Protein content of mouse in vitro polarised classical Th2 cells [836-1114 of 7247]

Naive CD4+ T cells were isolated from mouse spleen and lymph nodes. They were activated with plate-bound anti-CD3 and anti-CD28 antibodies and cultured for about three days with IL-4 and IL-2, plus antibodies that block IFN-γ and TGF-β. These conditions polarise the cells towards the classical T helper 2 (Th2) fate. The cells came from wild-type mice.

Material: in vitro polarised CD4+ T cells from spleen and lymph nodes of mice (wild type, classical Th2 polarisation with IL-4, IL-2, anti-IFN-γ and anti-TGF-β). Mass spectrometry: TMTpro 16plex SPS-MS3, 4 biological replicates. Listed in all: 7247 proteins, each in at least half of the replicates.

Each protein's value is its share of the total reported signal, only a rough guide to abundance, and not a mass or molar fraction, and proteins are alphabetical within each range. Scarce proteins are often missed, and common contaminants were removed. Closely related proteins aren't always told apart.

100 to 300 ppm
Protein AATF (Aatf); 3-ketoacyl-CoA thiolase A, peroxisomal (Acaa1a/Acaa1b); Cytoplasmic aconitate hydratase (Aco1); Long-chain-fatty-acid--CoA ligase 5 (Acsl5); Alpha-actinin-1 (Actn1); Alcohol dehydrogenase class-3 (Adh5); AF4/FMR2 family member 3 (Aff3); Protein argonaute-2 (Ago2); Protein ELYS (Ahctf1); Activator of 90 kDa heat shock protein ATPase homolog 1 (Ahsa1); A-kinase anchor protein 13 (Akap13); Aldo-keto reductase family 1 member A1 (Akr1a1); Ankyrin repeat domain-containing protein 17 (Ankrd17); Annexin A7 (Anxa7); AP-1 complex subunit beta-1 (Ap1b1); Acylamino-acid-releasing enzyme (Apeh); DNA dC->dU-editing enzyme APOBEC-3 (Apobec3); RNA helicase aquarius (Aqr); Arfaptin-1 (Arfip1); ADP-ribosylation factor-like protein 1 (Arl1); Plasma membrane calcium-transporting ATPase 1 (Atp2b1).
ATP synthase F(0) complex subunit C2, mitochondrial (Atp5mc2/Atp5mc1/Atp5mc3); Large proline-rich protein BAG6 (Bag6); Biorientation of chromosomes in cell division protein 1-like 1 (Bod1l); BolA-like protein 2 (Bola2); Bromodomain PHD finger transcription factor (Bptf); Bromodomain-containing protein 4 (Brd4); Ribosome biogenesis protein BRX1 homolog (Brix1); Bystin (Bysl); Adenylyl cyclase-associated protein 1 (Cap1); Calpastatin (Cast); Cell division cycle and apoptosis regulator protein 1 (Ccar1); Coiled-coil domain-containing protein 124 (Ccdc124); Coiled-coil domain-containing protein 88B (Ccdc88b); T-cell surface glycoprotein CD4 (Cd4); Centrosomal protein of 170 kDa (Cep170); Calcium homeostasis endoplasmic reticulum protein (Cherp); Charged multivesicular body protein 4b (Chmp4b); CLIP-associating protein 1 (Clasp1); Clustered mitochondria protein homolog (Cluh); Calponin-2 (Cnn2); Coatomer subunit gamma-1 (Copg1).
COP9 signalosome complex subunit 2 (Cops2); Cleavage and polyadenylation specificity factor subunit 1 (Cpsf1); Cleavage and polyadenylation specificity factor subunit 6 (Cpsf6); Citrate synthase, mitochondrial (Cs); Tyrosine-protein kinase CSK (Csk); RNA polymerase II subunit A C-terminal domain phosphatase (Ctdp1); Cullin-3 (Cul3); Dynactin subunit 2 (Dctn2); DCN1-like protein 1 (Dcun1d1); Probable ATP-dependent RNA helicase DDX10 (Ddx10); Probable ATP-dependent RNA helicase DDX17 (Ddx17); Probable ATP-dependent RNA helicase DDX27 (Ddx27); ATP-dependent RNA helicase DDX55 (Ddx55); Probable ATP-dependent RNA helicase DDX6 (Ddx6); Diacylglycerol kinase alpha (Dgka); ATP-dependent RNA helicase DHX29 (Dhx29); DEAH (Asp-Glu-Ala-His) box polypeptide 37 (Dhx37); ATP-dependent RNA helicase DHX8 (Dhx8); H/ACA ribonucleoprotein complex subunit DKC1 (Dkc1); DnaJ homolog subfamily B member 11 (Dnajb11); DnaJ homolog subfamily C member 10 (Dnajc10).
DnaJ homolog subfamily C member 8 (Dnajc8); Dedicator of cytokinesis protein 10 (Dock10); Developmentally-regulated GTP-binding protein 1 (Drg1); Developmentally-regulated GTP-binding protein 2 (Drg2); Cytoplasmic dynein 1 light intermediate chain 1 (Dync1li1); Extracellular matrix protein 1 (Ecm1); Enhancer of mRNA-decapping protein 4 (Edc4); Polycomb protein EED (Eed); Eukaryotic translation elongation factor 1 epsilon-1 (Eef1e1); EF-hand domain-containing protein D2 (Efhd2); Eukaryotic translation initiation factor 3 subunit G (Eif3g); Eukaryotic translation initiation factor 3 subunit I (Eif3i); Elongator complex protein 1 (Elp1); Echinoderm microtubule-associated protein-like 4 (Eml4); Epoxide hydrolase 1 (Ephx1); Ena/VASP-like protein (Evl); Exosome complex component 10 (Exosc10); Exosome complex exonuclease RRP42 (Exosc7); Histone-lysine N-methyltransferase EZH2 (Ezh2); Protein FAM114A2 (Fam114a2); Constitutive coactivator of PPAR-gamma-like protein 1 (FAM120A).
Peptidyl-prolyl cis-trans isomerase FKBP4 (Fkbp4); Glucose-6-phosphate 1-dehydrogenase X (G6pdx); GTPase-activating protein and VPS9 domain-containing protein 1 (Gapvd1); Rab GDP dissociation inhibitor alpha (Gdi1); Glutaredoxin-1 (Glrx); Glutamate dehydrogenase 1, mitochondrial (Glud1); Guanine nucleotide-binding protein G(i) subunit alpha-2 (Gnai2); Glucosamine 6-phosphate N-acetyltransferase (Gnpnat1); Golgin subfamily A member 3 (Golga3); Beta-adrenergic receptor kinase 1 (Grk2); Glutathione S-transferase P 1 (Gstp1); General transcription factor IIE subunit 1 (Gtf2e1); GTP-binding protein 1 (Gtpbp1); Hydroxyacyl-coenzyme A dehydrogenase, mitochondrial (Hadh); Host cell factor 1 (Hcfc1); Hematopoietic lineage cell-specific protein (Hcls1); Non-histone chromosomal protein HMG-14 (Hmgn1); Heme oxygenase 2 (Hmox2); Heterogeneous nuclear ribonucleoprotein H (Hnrnph1); 17S U2 SnRNP complex component HTATSF1 (Htatsf1); Isoleucine--tRNA ligase, mitochondrial (Iars2).
Insulin-degrading enzyme (Ide); Isocitrate dehydrogenase (Idh3b); Interferon-induced 35 kDa protein homolog (Ifi35); Protein Red (Ik); Inner centromere protein (Incenp); Kinetochore-associated protein 1 (Kntc1); Importin subunit alpha-1 (Kpna2); La-related protein 7 (Larp7); Leupaxin (Lpxn); Lanosterol synthase (Lss); Lymphocyte antigen 75 (Ly75); Protein mago nashi homolog (Magoh/Magohb); Alpha-mannosidase 2 (Man2a1); Melanoma inhibitory activity protein 2 (Mia2); Small ribosomal subunit protein mS27 (Mrps27); Small ribosomal subunit protein mS34 (Mrps34); mRNA turnover protein 4 homolog (Mrto4); Metastasis-associated protein MTA2 (Mta2); Protein LYRIC (Mtdh); E3 ubiquitin-protein ligase MYCBP2 (Mycbp2); Myelin expression factor 2 (Myef2).
Unconventional myosin-IXb (Myo9b); N-alpha-acetyltransferase 50 (Naa50); Nascent polypeptide-associated complex subunit alpha, muscle-specific form (Naca); Nicotinamide phosphoribosyltransferase (Nampt); SH2/SH3 adapter protein Nck1 (Nck1); NADH-ubiquinone oxidoreductase 75 kDa subunit, mitochondrial (Ndufs1); Nuclear factor NF-kappa-B p100 subunit (Nfkb2); MKI67 FHA domain-interacting nucleolar phosphoprotein (Nifk); BOS complex subunit NOMO1 (Nomo1); Nuclear protein localization protein 4 homolog (Nploc4); Histone-lysine N-methyltransferase NSD2 (Nsd2); Nuclear pore complex protein Nup107 (Nup107); Nucleoporin NUP188 (Nup188); Nuclear pore complex protein Nup214 (Nup214); Nuclear pore complex protein Nup50 (Nup50); Nuclear pore complex protein Nup54 (Nup54); Nuclear valosin-containing protein-like (Nvl); Protein O-GlcNAcase (Oga); Opioid growth factor receptor (Ogfr); UDP-N-acetylglucosamine--peptide N-acetylglucosaminyltransferase 110 kDa subunit (Ogt); Oxysterol-binding protein 1 (Osbp).
Protein kinase C and casein kinase substrate in neurons protein 2 (Pacsin2); Platelet-activating factor acetylhydrolase IB subunit beta (Pafah1b1); PAX3- and PAX7-binding protein 1 (Paxbp1); Protein polybromo-1 (Pbrm1); Pericentrin (Pcnt); Protein disulfide-isomerase A6 (Pdia6); Prefoldin subunit 5 (Pfdn5); 6-phosphogluconate dehydrogenase, decarboxylating (Pgd); Serine/threonine-protein kinase N1 (Pkn1); Phospholipase A-2-activating protein (Plaa); Proteolipid protein 2 (Plp2); Mitochondrial-processing peptidase subunit alpha (Pmpca); DNA polymerase delta subunit 3 (Pold3); DNA polymerase epsilon catalytic subunit A (Pole); DNA-directed RNA polymerase I subunit RPA1 (Polr1a); DNA-directed RNA polymerase II subunit RPB2 (Polr2b); POU domain, class 2, transcription factor 1 (Pou2f1); Amidophosphoribosyltransferase (Ppat); Serine/threonine-protein phosphatase PP1-alpha catalytic subunit (Ppp1ca); Serine/threonine-protein phosphatase 1 regulatory subunit 10 (Ppp1r10); Protein phosphatase 1 regulatory subunit 7 (Ppp1r7).
Serine/threonine-protein phosphatase 2A catalytic subunit alpha isoform (Ppp2ca); Serine/threonine-protein phosphatase 6 regulatory subunit 3 (Ppp6r3); Protein kinase C delta type (Prkcd); Glucosidase 2 subunit beta (Prkcsh); Protein PRRC2A (Prrc2a); Proteasome subunit beta type-4 (Psmb4); Proteasome subunit beta type-5 (Psmb5); 26S proteasome non-ATPase regulatory subunit 11 (Psmd11); 26S proteasome non-ATPase regulatory subunit 4 (Psmd4); Proteasome activator complex subunit 1 (Psme1); Prothymosin alpha (Ptma); Pumilio homolog 3 (Pum3); Pseudouridylate synthase 1 homolog (Pus1); Periodic tryptophan protein 2 homolog (Pwp2); Ras-related protein Rab-11B (Rab11b); Ras-related protein Rab-14 (Rab14); Ras-related protein Rab-1A (Rab1a); Ras-related protein Rab-2A (Rab2a); Ras-related protein Rab-6A (Rab6a); Rab GTPase-activating protein 1-like (Rabgap1l); UV excision repair protein RAD23 homolog B (Rad23b).
GTP-binding nuclear protein Ran (Ran); Ran-binding protein 3 (Ranbp3); Histone-binding protein RBBP4 (Rbbp4); RNA-binding protein 10 (Rbm10); RNA-binding protein 15 (Rbm15); RNA-binding protein 26 (Rbm26); Radixin (Rdx); Rho-related GTP-binding protein RhoG (Rhog); Ribonuclease H2 subunit B (Rnaseh2b); E3 ubiquitin-protein ligase RNF213 (Rnf213); Rho-associated protein kinase 1 (Rock1); Rho-associated protein kinase 2 (Rock2); RNA polymerase II-associated protein 3 (Rpap3); Large ribosomal subunit protein eL18 (Rpl18); Large ribosomal subunit protein uL23 (Rpl23a); Large ribosomal subunit protein P2 (Rplp2); Small ribosomal subunit protein uS15 (Rps13); Small ribosomal subunit protein uS11 (Rps14); Small ribosomal subunit protein eS6 (Rps6); Small ribosomal subunit protein eS8 (Rps8); Ribosome biogenesis regulatory protein homolog (Rrs1).
SAM and SH3 domain-containing protein 3 (Sash3); Sterol carrier protein 2 (Scp2); Protein scribble homolog (Scrib); Protein transport protein Sec16A (Sec16a); SEC24 homolog C, COPII coat complex component (Sec24c); Selenide, water dikinase 1 (Sephs1); Septin-11 (Septin11); Probable helicase senataxin (Setx); Paired amphipathic helix protein Sin3a (Sin3a); Monocarboxylate transporter 4 (Slc16a3); Electrogenic aspartate/glutamate antiporter SLC25A12, mitochondrial (Slc25a12); Solute carrier family 25 member 3 (Slc25a3); ADP/ATP translocase 1 (Slc25a4); Solute carrier family 35 member E1 (Slc35e1); STE20-like serine/threonine-protein kinase (Slk); NHP2-like protein 1 (Snu13); SNW domain-containing protein 1 (Snw1); Sorting nexin-6 (Snx6); C-Jun-amino-terminal kinase-interacting protein 4 (Spag9); Signal recognition particle receptor subunit alpha (Srpra); Stomatin-like protein 2, mitochondrial (Stoml2).
Succinate--CoA ligase [ADP-forming] subunit beta, mitochondrial (Sucla2); SUN domain-containing protein 2 (Sun2); Symplekin (Sympk); Protein TANC2 (Tanc2); Serine/threonine-protein kinase TAO3 (Taok3); Antigen peptide transporter 2 (Tap2); Tubulin-specific chaperone D (Tbcd); Protein THEMIS (Themis); THO complex subunit 1 (Thoc1); Thimet oligopeptidase (Thop1); Lamina-associated polypeptide 2, isoforms alpha/zeta (Tmpo); Protein disulfide-isomerase TMX3 (Tmx3); Transportin-1 (Tnpo1); TP53-binding protein 1 (Tp53bp1); Thyroid hormone receptor interactor 11 (Trip11); tRNA (guanine(27)-N(2))-dimethyltransferase (Trmt1l); tRNA (adenine(58)-N(1))-methyltransferase non-catalytic subunit TRM6 (Trmt6); Translin-associated protein X (Tsnax); Tubulin beta-5 chain (Tubb5); Alpha-taxilin (Txlna); Thioredoxin domain-containing protein 5 (Txndc5).
Thioredoxin reductase 1, cytoplasmic (Txnrd1); Splicing factor U2AF 35 kDa subunit (U2af1); Ubiquitin-like modifier-activating enzyme 6 (Uba6); Ubiquitin-associated protein 2-like (Ubap2l); Ubiquitin-protein ligase E3A (Ube3a); Nucleolar transcription factor 1 (Ubtf); Ubiquitin carboxyl-terminal hydrolase isozyme L3 (Uchl3/Uchl4); Uridine 5'-monophosphate synthase (Umps); Ubiquitin carboxyl-terminal hydrolase 47 (Usp47); Ubiquitin carboxyl-terminal hydrolase 9X (Usp9x); Utrophin (Utrn); Protein VAC14 homolog (Vac14); Vasodilator-stimulated phosphoprotein (Vasp); Proto-oncogene vav (Vav1); Prefoldin subunit 3 (Vbp1); Wings apart-like protein homolog (Wapl); WD repeat and HMG-box DNA-binding protein 1 (Wdhd1); Serine/threonine-protein kinase WNK1 (Wnk1); Exportin-7 (Xpo7); X-ray repair cross-complementing protein 5 (Xrcc5); 5'-3' exoribonuclease 2 (Xrn2).
Y-box-binding protein 1 (Ybx1); YTH domain-containing family protein 2 (Ythdf2); 14-3-3 protein gamma (Ywhag); 14-3-3 protein theta (Ywhaq); Zinc finger RNA-binding protein (Zfr); Zinc finger protein 638 (Znf638).